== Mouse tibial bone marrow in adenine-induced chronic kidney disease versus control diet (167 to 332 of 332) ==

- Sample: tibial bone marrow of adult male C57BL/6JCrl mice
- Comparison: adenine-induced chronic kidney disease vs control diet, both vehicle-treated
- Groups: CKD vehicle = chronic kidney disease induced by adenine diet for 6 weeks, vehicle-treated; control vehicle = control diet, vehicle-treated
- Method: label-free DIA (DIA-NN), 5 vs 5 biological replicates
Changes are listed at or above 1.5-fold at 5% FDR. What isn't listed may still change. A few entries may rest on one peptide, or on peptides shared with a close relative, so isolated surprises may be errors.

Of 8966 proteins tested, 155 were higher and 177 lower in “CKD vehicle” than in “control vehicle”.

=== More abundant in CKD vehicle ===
- Adipoq, Adiponectin; 1.7×, 5/5 agree
- Napsa, Napsin-A; 1.7×, 5/5 agree
- Rimoc1, RAB7A-interacting MON1-CCZ1 complex subunit 1; 1.7×, 5/5 agree
- Iglc2, Ig lambda-2 chain C region; 1.7×, 5/5 agree
- Sardh, Sarcosine dehydrogenase, mitochondrial; 1.7×, 5/5 agree
- C3, Complement C3; 1.7×, 5/5 agree
- Sirpb1b, Signal-regulatory protein beta 1B; 1.7×, 5/5 agree
- Tent5a, Terminal nucleotidyltransferase 5A; 1.7×, 5/5 agree
- Cp, Ceruloplasmin; 1.7×, 5/5 agree
- Nfkbie, NF-kappa-B inhibitor epsilon; 1.7×, 5/5 agree
- Adh1, Alcohol dehydrogenase 1; 1.7×, 5/5 agree
- Usp12, Ubiquitin carboxyl-terminal hydrolase 12; 1.7×, 5/5 agree
- Mmp14, Matrix metalloproteinase-14; 1.7×, 5/5 agree
- Atp6v0d2, V-type proton ATPase subunit d 2; 1.7×, 5/5 agree
- Serpinb8, Serpin B8; 1.7×, 5/5 agree
- Nnmt, Nicotinamide N-methyltransferase; 1.7×, 5/5 agree
- Slc27a1, Long-chain fatty acid transport protein 1; 1.7×, 5/5 agree
- Lipe, Hormone-sensitive lipase; 1.7×, 5/5 agree
- Shtn1, Shootin-1; 1.7×, 5/5 agree
- Tktl2, Transketolase-like protein 2; 1.7×, 5/5 agree
- H2-DMa, Class II histocompatibility antigen, M alpha chain; 1.7×, 5/5 agree
- Tnc, Tenascin; 1.7×, 5/5 agree
- Mpeg1, Macrophage-expressed gene 1 protein; 1.7×, 5/5 agree
- Pzp, Pregnancy zone protein; 1.7×, 5/5 agree
- Heph, Hephaestin; 1.7×, 5/5 agree
- F13b, Coagulation factor XIII B chain; 1.7×, 5/5 agree
- Lcat, Phosphatidylcholine-sterol acyltransferase; 1.6×, 5/5 agree
- Srf, Serum response factor; 1.6×, 5/5 agree
- Ifi30, Gamma-interferon-inducible lysosomal thiol reductase; 1.6×, 5/5 agree
- C1qb, Complement C1q subcomponent subunit B; 1.6×, 5/5 agree
- Gc, Vitamin D-binding protein; 1.6×, 5/5 agree
- Polk, DNA polymerase kappa; 1.6×, 3/3 agree
- Mtarc1, Mitochondrial amidoxime-reducing component 1; 1.6×, 5/5 agree
- Acy3, N-acyl-aromatic-L-amino acid amidohydrolase (carboxylate-forming); 1.6×, 5/5 agree
- Dpy19l3, Protein C-mannosyl-transferase DPY19L3; 1.6×, 5/5 agree
- Fbp1, Fructose-1,6-bisphosphatase 1; 1.6×, 5/5 agree
- Gm20547, Complement factor B; 1.6×, 5/5 agree
- Sparcl1, SPARC-like protein 1; 1.6×, 5/5 agree
- Cpn2, Carboxypeptidase N subunit 2; 1.6×, 5/5 agree
- Cyp2d22, Cytochrome P450; 1.6×, 5/5 agree
- Cpn1, Carboxypeptidase N catalytic chain; 1.6×, 5/5 agree
- F2, Prothrombin; 1.6×, 5/5 agree
- Acp5, Tartrate-resistant acid phosphatase type 5; 1.6×, 5/5 agree
- Clca3a1, Calcium-activated chloride channel regulator 3A-1; 1.6×, 5/5 agree
- Igkv14-111, Immunoglobulin kappa variable 14-111; 1.6×, 5/5 agree
- Itih1, Inter-alpha-trypsin inhibitor heavy chain H1; 1.6×, 5/5 agree
- Mrpl35, Large ribosomal subunit protein bL35m; 1.6×, 4/4 agree
- Tlr3, Toll-like receptor 3; 1.6×, 5/5 agree
- Plg, Plasminogen; 1.6×, 5/5 agree
- Tcaf2, TRPM8 channel-associated factor 2; 1.6×, 5/5 agree
- Fhl2, Four and a half LIM domains protein 2; 1.6×, 5/5 agree
- Abhd5, 1-acylglycerol-3-phosphate O-acyltransferase ABHD5; 1.6×, 5/5 agree
- Irf2bpl, Probable E3 ubiquitin-protein ligase IRF2BPL; 1.6×, 5/5 agree
- Aldh3a1, Aldehyde dehydrogenase, dimeric NADP-preferring; 1.6×, 5/5 agree
- Akr1c14, 3-alpha-hydroxysteroid dehydrogenase type 1; 1.6×, 5/5 agree
- Btla, B- and T-lymphocyte attenuator; 1.6×, 5/5 agree
- Enpep, Glutamyl aminopeptidase; 1.5×, 5/5 agree
- Plxdc2, Plexin domain-containing protein 2; 1.5×, 5/5 agree
- Fabp4, Fatty acid-binding protein, adipocyte; 1.5×, 5/5 agree
- Igkv2-137, Immunoglobulin kappa chain variable 2-137; 1.5×, 5/5 agree
- Itih2, Inter-alpha-trypsin inhibitor heavy chain H2; 1.5×, 5/5 agree
- Serping1, Plasma protease C1 inhibitor; 1.5×, 5/5 agree
- Agmo, Alkylglycerol monooxygenase; 1.5×, 5/5 agree
- Habp2, Factor VII-activating protease; 1.5×, 5/5 agree
- Lck, Proto-oncogene tyrosine-protein kinase LCK; 1.5×, 5/5 agree
- Npc2, NPC intracellular cholesterol transporter 2; 1.5×, 5/5 agree
- Slc5a3, Sodium/myo-inositol cotransporter; 1.5×, 5/5 agree
- Sgce, Epsilon-sarcoglycan; 1.5×, 5/5 agree
- Slc36a2, Proton-coupled amino acid transporter 2; 1.5×, 4/4 agree
- Defa20, Alpha-defensin 20; 1.5×, 5/5 agree
- Bcl2, Apoptosis regulator Bcl-2; 1.5×, 5/5 agree
- Cdh11, Cadherin-11; 1.5×, 5/5 agree

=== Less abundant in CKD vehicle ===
- Srgn, Serglycin; 1.7×, 5/5 agree
- Pkhd1l1, Fibrocystin-L; 1.7×, 5/5 agree
- Bag4, BAG family molecular chaperone regulator 4; 1.7×, 4/4 agree
- Ndufab1, Acyl carrier protein, mitochondrial; 1.7×, 5/5 agree
- Rrm2, Ribonucleoside-diphosphate reductase subunit M2; 1.7×, 5/5 agree
- Bsg, Basigin; 1.7×, 5/5 agree
- Ubac1, Ubiquitin-associated domain-containing protein 1; 1.7×, 5/5 agree
- Sppl2b, Signal peptide peptidase-like 2B; 1.7×, 5/5 agree
- Lbh, Protein LBH; 1.7×, 5/5 agree
- Abcb10, ATP-binding cassette sub-family B member 10, mitochondrial; 1.7×, 5/5 agree
- Ccdc28b, Coiled-coil domain-containing protein 28B; 1.7×, 3/3 agree
- Cenpk, Centromere protein K; 1.6×, 5/5 agree
- Foxo3, Forkhead box protein O3; 1.6×, 5/5 agree
- Cdca2, Cell division cycle-associated protein 2; 1.6×, 5/5 agree
- Q9CX63, Protein IL-40; 1.6×, 4/4 agree
- Pigq, Phosphatidylinositol N-acetylglucosaminyltransferase subunit Q; 1.6×, 5/5 agree
- Fam234b, Protein FAM234B; 1.6×, 5/5 agree
- Tinagl1, Tubulointerstitial nephritis antigen-like; 1.6×, 5/5 agree
- Apol8, Apolipoprotein L 8; 1.6×, 5/5 agree
- Tmem9, Proton-transporting V-type ATPase complex assembly regulator TMEM9; 1.6×, 3/3 agree
- Isca1, Iron-sulfur cluster assembly 1 homolog, mitochondrial; 1.6×, 5/5 agree
- Slc25a39, Mitochondrial glutathione transporter SLC25A39; 1.6×, 5/5 agree
- Hmbs, Porphobilinogen deaminase; 1.6×, 5/5 agree
- Mylk3, Myosin light chain kinase 3; 1.6×, 3/3 agree
- Slc43a1, Solute carrier family 43, member 1; 1.6×, 5/5 agree
- Cenps, Centromere protein S; 1.6×, 3/3 agree
- Cpm, Carboxypeptidase M; 1.6×, 5/5 agree
- Steap3, STEAP family member 3; 1.6×, 5/5 agree
- Ctse, Cathepsin E; 1.6×, 5/5 agree
- Cenph, Centromere protein H; 1.6×, 5/5 agree
- Spire1, Spire type actin nucleation factor 1; 1.6×, 5/5 agree
- Donson, Protein downstream neighbor of Son; 1.6×, 3/3 agree
- Gata1, Erythroid transcription factor; 1.6×, 5/5 agree
- Chchd4, Mitochondrial intermembrane space import and assembly protein 40; 1.6×, 4/4 agree
- Cdc42ep3, Cdc42 effector protein 3; 1.6×, 4/4 agree
- Ensa, Alpha-endosulfine; 1.6×, 5/5 agree
- Niban3, Niban apoptosis regulator 3; 1.6×, 5/5 agree
- Fam117a, Protein FAM117A; 1.6×, 5/5 agree
- Pklr, Pyruvate kinase; 1.6×, 5/5 agree
- Isg20, Interferon-stimulated gene 20 kDa protein; 1.6×, 5/5 agree
- Ube2s, Ubiquitin-conjugating enzyme E2 S; 1.6×, 5/5 agree
- Rad23a, UV excision repair protein RAD23 homolog A; 1.6×, 5/5 agree
- Josd1, Josephin-1; 1.6×, 5/5 agree
- Dtl, Denticleless protein homolog; 1.6×, 5/5 agree
- Fignl1, Fidgetin-like protein 1; 1.6×, 5/5 agree
- Eif1, Eukaryotic translation initiation factor 1; 1.6×, 5/5 agree
- Cdca8, Borealin; 1.6×, 5/5 agree
- Bcl2l11, Bcl-2-like protein 11; 1.6×, 5/5 agree
- Dcaf12, DDB1- and CUL4-associated factor 12; 1.6×, 5/5 agree
- Ncoa7, Nuclear receptor coactivator 7; 1.6×, 5/5 agree
- Tubal3, Tubulin alpha chain-like 3; 1.6×, 5/5 agree
- Marchf3, E3 ubiquitin-protein ligase MARCHF3; 1.6×, 4/4 agree
- Rsad2, S-adenosylmethionine-dependent nucleotide dehydratase RSAD2; 1.6×, 5/5 agree
- Ppfia3, Liprin-alpha-3; 1.6×, 4/4 agree
- Birc5, Baculoviral IAP repeat-containing protein 5; 1.6×, 5/5 agree
- Ubap2, Ubiquitin-associated protein 2; 1.6×, 5/5 agree
- Lmo2, Rhombotin-2; 1.6×, 5/5 agree
- Brpf3, Bromodomain and PHD finger-containing protein 3; 1.6×, 5/5 agree
- Myl12a, Myosin, light chain 12A, regulatory, non-sarcomeric; 1.6×, 5/5 agree
- Zcrb1, Zinc finger CCHC-type and RNA-binding motif-containing protein 1; 1.6×, 5/5 agree
- Tpx2, Targeting protein for Xklp2; 1.6×, 5/5 agree
- Tapt1, Transmembrane anterior posterior transformation protein 1; 1.5×, 5/5 agree
- Zfpm1, Zinc finger protein ZFPM1; 1.5×, 5/5 agree
- Apoo, MICOS complex subunit Mic26; 1.5×, 5/5 agree
- Chac2, Putative glutathione-specific gamma-glutamylcyclotransferase 2; 1.5×, 5/5 agree
- Uqcr10, Cytochrome b-c1 complex subunit 9; 1.5×, 5/5 agree
- Dmtn, Dematin; 1.5×, 5/5 agree
- Aqp9, Aquaporin-9; 1.5×, 4/4 agree
- Urod, Uroporphyrinogen decarboxylase; 1.5×, 5/5 agree
- Fech, Ferrochelatase, mitochondrial; 1.5×, 5/5 agree
- Mis18bp1, Mis18-binding protein 1; 1.5×, 5/5 agree
- Tspan8, Tetraspanin-8; 1.5×, 5/5 agree
- Serinc3, Serine incorporator 3; 1.5×, 5/5 agree
- Ybx3, Y-box-binding protein 3; 1.5×, 5/5 agree
- Ccna2, Cyclin-A2; 1.5×, 5/5 agree
- Ube2g1, Ubiquitin-conjugating enzyme E2 G1; 1.5×, 5/5 agree
- Glrx5, Glutaredoxin-related protein 5, mitochondrial; 1.5×, 5/5 agree
- Slc16a10, Monocarboxylate transporter 10; 1.5×, 5/5 agree
- Asf1a, Histone chaperone ASF1A; 1.5×, 4/5 agree
- Slc7a5, Large neutral amino acids transporter small subunit 1; 1.5×, 5/5 agree
- Ptdss2, Phosphatidylserine synthase 2; 1.5×, 5/5 agree
- Fbrs, Fibrosin; 1.5×, 5/5 agree
- Slbp, Histone RNA hairpin-binding protein; 1.5×, 5/5 agree
- Q80X32, UPF0461 protein C5orf24 homolog; 1.5×, 5/5 agree
- Ermap, Erythroid membrane-associated protein; 1.5×, 5/5 agree
- Smim26, Gene model 561, (NCBI); 1.5×, 5/5 agree
- Fundc2, FUN14 domain-containing protein 2; 1.5×, 5/5 agree
- Asf1b, Histone chaperone ASF1B; 1.5×, 5/5 agree
- Surf2, Surfeit locus protein 2; 1.5×, 4/4 agree
- Nme1nme2, Nucleoside diphosphate kinase; 1.5×, 5/5 agree
- Mki67, Proliferation marker protein Ki-67; 1.5×, 5/5 agree
- Suox, Sulfite oxidase, mitochondrial; 1.5×, 5/5 agree
- Cdc45, Cell division control protein 45 homolog; 1.5×, 5/5 agree
- Bag2, BAG family molecular chaperone regulator 2; 1.5×, 5/5 agree